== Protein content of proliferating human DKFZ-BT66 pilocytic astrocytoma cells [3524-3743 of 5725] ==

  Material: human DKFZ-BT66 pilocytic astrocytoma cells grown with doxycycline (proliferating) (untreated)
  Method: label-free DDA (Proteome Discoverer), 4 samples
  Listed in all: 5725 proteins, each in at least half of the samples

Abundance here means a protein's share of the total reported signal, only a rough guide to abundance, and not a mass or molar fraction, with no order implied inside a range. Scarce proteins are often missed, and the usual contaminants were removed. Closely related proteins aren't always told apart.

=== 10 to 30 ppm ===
  ATG9A, Autophagy-related protein 9A
  BLTP1, Bridge-like lipid transfer protein family member 1
  CANT1, Soluble calcium-activated nucleotidase 1
  CDC16, Cell division cycle protein 16 homolog
  CHCHD4, Mitochondrial intermembrane space import and assembly protein 40
  DDX28, Probable ATP-dependent RNA helicase DDX28
  DTD1, D-aminoacyl-tRNA deacylase 1
  FMC1, Protein FMC1 homolog
  FMNL2, Formin-like protein 2
  GMPR2, GMP reductase 2
  IRF2BP1, Interferon regulatory factor 2-binding protein 1
  LACTB2, Endoribonuclease LACTB2
  MAFF, Transcription factor MafF
  MORF4L1, Mortality factor 4-like protein 1
  MRPL42, Large ribosomal subunit protein mL42
  NAB2, NGFI-A-binding protein 2
  P4HA3, Prolyl 4-hydroxylase subunit alpha-3
  PPCS, Phosphopantothenate--cysteine ligase
  PRPF38B, Pre-mRNA-splicing factor 38B
  PTPRA, Receptor-type tyrosine-protein phosphatase alpha
  RALGPS2, Ras-specific guanine nucleotide-releasing factor RalGPS2
  RHBDF1, Inactive rhomboid protein 1
  RHBDF2, Inactive rhomboid protein 2
  ROCK2, Rho-associated protein kinase 2
  SORT1, Sortilin
  SPIN1, Spindlin-1
  TIMM23, Mitochondrial import inner membrane translocase subunit Tim23
  TMEM201, Transmembrane protein 201
  UBE2V2, Ubiquitin-conjugating enzyme E2 variant 2
  WASHC4, WASH complex subunit 4

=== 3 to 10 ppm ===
  ABHD6, Monoacylglycerol lipase ABHD6
  ABL2, Tyrosine-protein kinase ABL2
  ABRAXAS2, BRISC complex subunit Abraxas 2
  ACSF3, Malonate--CoA ligase ACSF3, mitochondrial
  ACSS2, Acetyl-coenzyme A synthetase, cytoplasmic
  ACSS3, Acyl-CoA synthetase short-chain family member 3, mitochondrial
  ADAM17, Disintegrin and metalloproteinase domain-containing protein 17
  ADISSP, Adipose-secreted signaling protein
  ARFGEF2, Brefeldin A-inhibited guanine nucleotide-exchange protein 2
  ATG4B, Cysteine protease ATG4B
  ATR, Serine/threonine-protein kinase ATR
  BABAM1, BRISC and BRCA1-A complex member 1
  BAIAP2L1, BAR/IMD domain-containing adapter protein 2-like 1
  BET1L, BET1-like protein
  BRCC3, Lys-63-specific deubiquitinase BRCC36
  BTN2A1, Butyrophilin subfamily 2 member A1
  BUD13, BUD13 homolog
  C1S, Complement C1s subcomponent
  C2CD5, C2 domain-containing protein 5
  CBS, Cystathionine beta-synthase-like protein
  CCDC50, Coiled-coil domain-containing protein 50
  CCNK, Cyclin-K
  CFAP20, Cilia- and flagella-associated protein 20
  CHD1L, Chromodomain-helicase-DNA-binding protein 1-like
  CHD3, Chromodomain-helicase-DNA-binding protein 3
  CHMP7, Charged multivesicular body protein 7
  CLEC11A, C-type lectin domain family 11 member A
  CLIP2, CAP-Gly domain-containing linker protein 2
  CLPTM1L, Lipid scramblase CLPTM1L
  CNOT3, CCR4-NOT transcription complex subunit 3
  COL4A1, Collagen alpha-1(IV) chain
  COMMD3, COMM domain-containing protein 3
  COPS7B, COP9 signalosome complex subunit 7b
  CPS1, Carbamoyl-phosphate synthase [ammonia], mitochondrial
  CST3, Cystatin-C
  CSTF2T, Cleavage stimulation factor subunit 2 tau variant
  DAPK3, Death-associated protein kinase 3
  DCAKD, Dephospho-CoA kinase domain-containing protein
  DIMT1, Dimethyladenosine transferase
  DNAJC1, DnaJ homolog subfamily C member 1
  DNTTIP2, Deoxynucleotidyltransferase terminal-interacting protein 2
  DOCK1, Dedicator of cytokinesis protein 1
  EDC3, Enhancer of mRNA-decapping protein 3
  EIF4E2, Eukaryotic translation initiation factor 4E type 2
  EIPR1, EARP and GARP complex-interacting protein 1
  EMILIN2, EMILIN-2
  EML2, Echinoderm microtubule-associated protein-like 2
  EML3, Echinoderm microtubule-associated protein-like 3
  EMP3, Epithelial membrane protein 3
  ENSEMBL:ENSBTAP00000007350, (Bos taurus) similar to Complement C4-A precursor
  ENSEMBL:ENSBTAP00000032840, (Bos taurus) similar to apolipoprotein B, partial
  EPB41L1, Band 4.1-like protein 1
  ERMP1, Endoplasmic reticulum metallopeptidase 1
  EXOC8, Exocyst complex component 8
  EXOSC4, Exosome complex component RRP41
  FADS2, Acyl-CoA 6-desaturase
  FAM114A2, Protein FAM114A2
  FAS, Tumor necrosis factor receptor superfamily member 6
  FCHO2, F-BAR domain only protein 2
  FNTA, Protein farnesyltransferase/geranylgeranyltransferase type-1 subunit alpha
  FOCAD, Focadhesin
  GET4, Golgi to ER traffic protein 4 homolog
  GMDS, GDP-mannose 4,6 dehydratase
  GNPAT, Dihydroxyacetone phosphate acyltransferase
  GRAMD2B, GRAM domain-containing protein 2B
  GRB10, Growth factor receptor-bound protein 10
  GSDMD, Gasdermin-D
  HAUS6, HAUS augmin-like complex subunit 6
  HEXIM1, Protein HEXIM1
  HMBS, Porphobilinogen deaminase
  HSP90AB4P, Putative heat shock protein HSP 90-beta 4
  IFI27, Interferon alpha-inducible protein 27, mitochondrial
  IL13RA2, Interleukin-13 receptor subunit alpha-2
  IRGQ, Immunity-related GTPase family Q protein
  KANK1, KN motif and ankyrin repeat domain-containing protein 1
  KLHL42, Kelch-like protein 42
  KRR1, KRR1 small subunit processome component homolog
  KYNU, Kynureninase
  LIG3, DNA ligase 3
  MAP3K7, Mitogen-activated protein kinase kinase kinase 7
  MBD2, Methyl-CpG-binding domain protein 2
  MED14, Mediator of RNA polymerase II transcription subunit 14
  MED23, Mediator of RNA polymerase II transcription subunit 23
  MICALL2, MICAL-like protein 2
  MPC2, Mitochondrial pyruvate carrier 2
  MPDZ, Multiple PDZ domain protein
  MRPS17, Small ribosomal subunit protein uS17m
  MRPS18A, Large ribosomal subunit protein mL66
  MT1E, Metallothionein-1E
  MXRA7, Matrix-remodeling-associated protein 7
  MYH8, Myosin-8
  MYO10, Unconventional myosin-X
  NCDN, Neurochondrin
  NCK1, SH2/SH3 adapter protein NCK1
  NDC1, Nucleoporin NDC1
  NDE1, Nuclear distribution protein nudE homolog 1
  NEDD4L, E3 ubiquitin-protein ligase NEDD4-like
  NFATC2IP, NFATC2-interacting protein
  NLRX1, NLR family member X1
  NOL10, Nucleolar protein 10
  NOL11, Nucleolar protein 11
  NRCAM, Neuronal cell adhesion molecule
  NRIP1, Nuclear receptor-interacting protein 1
  NUBP2, Cytosolic Fe-S cluster assembly factor NUBP2
  NXN, Nucleoredoxin
  OSBPL11, Oxysterol-binding protein-related protein 11
  OVCA2, Esterase OVCA2
  OXR1, Oxidation resistance protein 1
  PABPC3, Polyadenylate-binding protein 3
  PDXP, Chronophin
  PHF21A, PHD finger protein 21A
  PIP4K2C, Phosphatidylinositol 5-phosphate 4-kinase type-2 gamma
  PLEKHF2, Pleckstrin homology domain-containing family F member 2
  PLS1, Plastin-1
  POLA2, DNA polymerase alpha subunit B
  POLR2G, DNA-directed RNA polymerase II subunit RPB7
  PPIC, Peptidyl-prolyl cis-trans isomerase C
  PPIE, Peptidyl-prolyl cis-trans isomerase E
  PPP1R10, Serine/threonine-protein phosphatase 1 regulatory subunit 10
  PPP1R9B, Neurabin-2
  PPP2CA, Serine/threonine-protein phosphatase 2A catalytic subunit alpha isoform
  PPP2R5E, Serine/threonine-protein phosphatase 2A 56 kDa regulatory subunit epsilon isoform
  PSMB10, Proteasome subunit beta type-10
  PSMG1, Proteasome assembly chaperone 1
  PTGR3, Prostaglandin reductase 3
  PTPN9, Tyrosine-protein phosphatase non-receptor type 9
  QTRT1, Queuine tRNA-ribosyltransferase catalytic subunit 1
  R3HDM1, R3H domain-containing protein 1
  RAB24, Ras-related protein Rab-24
  RAB29, Ras-related protein Rab-7L1
  RALGAPB, Ral GTPase-activating protein subunit beta
  RARS2, Probable arginine--tRNA ligase, mitochondrial
  RBBP6, E3 ubiquitin-protein ligase RBBP6
  RBFOX2, RNA binding protein fox-1 homolog 2
  RBM19, Probable RNA-binding protein 19
  RBM27, RNA-binding protein 27
  RBM5, RNA-binding protein 5
  RBMX2, RNA-binding motif protein, X-linked 2
  RCOR1, REST corepressor 1
  RFC1, Replication factor C subunit 1
  RIGI, Antiviral innate immune response receptor RIG-I
  RNGTT, mRNA-capping enzyme
  SCAF11, Protein SCAF11
  SCAMP2, Secretory carrier-associated membrane protein 2
  SENP3, Sentrin-specific protease 3
  SIRPA, Tyrosine-protein phosphatase non-receptor type substrate 1
  SIRT5, NAD-dependent protein deacylase sirtuin-5, mitochondrial
  SLC38A2, Sodium-coupled neutral amino acid symporter 2
  SLC43A3, Equilibrative nucleobase transporter 1
  SLC44A1, Choline transporter-like protein 1
  SPAG7, Sperm-associated antigen 7
  SPTLC2, Serine palmitoyltransferase 2
  SRR, Serine racemase
  STAT2, Signal transducer and activator of transcription 2
  STAU2, Double-stranded RNA-binding protein Staufen homolog 2
  STK38, Serine/threonine-protein kinase 38
  SYDE1, Rho GTPase-activating protein SYDE1
  SYNE3, Nesprin-3
  TAMM41, Phosphatidate cytidylyltransferase, mitochondrial
  TAOK1, Serine/threonine-protein kinase TAO1
  TERF2, Telomeric repeat-binding factor 2
  TERF2IP, Telomeric repeat-binding factor 2-interacting protein 1
  TFCP2, Alpha-globin transcription factor CP2
  TFIP11, Tuftelin-interacting protein 11
  TGFB2, Transforming growth factor beta-2 proprotein
  TIMP2, Metalloproteinase inhibitor 2
  TNFRSF10B, Tumor necrosis factor receptor superfamily member 10B
  TNFSF9, Tumor necrosis factor ligand superfamily member 9
  TOM1L2, TOM1-like protein 2
  TRIP13, Pachytene checkpoint protein 2 homolog
  TRMT61A, tRNA (adenine(58)-N(1))-methyltransferase catalytic subunit TRMT61A
  TTK, Dual specificity protein kinase TTK
  TUSC3, Dolichyl-diphosphooligosaccharide--protein glycosyltransferase subunit TUSC3
  UBE3A, Ubiquitin-protein ligase E3A
  UIMC1, BRCA1-A complex subunit RAP80
  USP15, Ubiquitin carboxyl-terminal hydrolase 15
  USP28, Ubiquitin carboxyl-terminal hydrolase 28
  VAV2, Guanine nucleotide exchange factor VAV2
  VPS50, Syndetin
  VPS72, Vacuolar protein sorting-associated protein 72 homolog
  VTI1A, Vesicle transport through interaction with t-SNAREs homolog 1A
  WAC, WW domain-containing adapter protein with coiled-coil
  WASH6P, WAS protein family homolog 6
  WDR4, tRNA (guanine-N(7)-)-methyltransferase non-catalytic subunit WDR4
  WDR75, WD repeat-containing protein 75
  YIPF3, Protein YIPF3
  ZC3H11A, Zinc finger CCCH domain-containing protein 11A
  ZFHX3, Zinc finger homeobox protein 3
  ZFPL1, Zinc finger protein-like 1
  ZFYVE16, Zinc finger FYVE domain-containing protein 16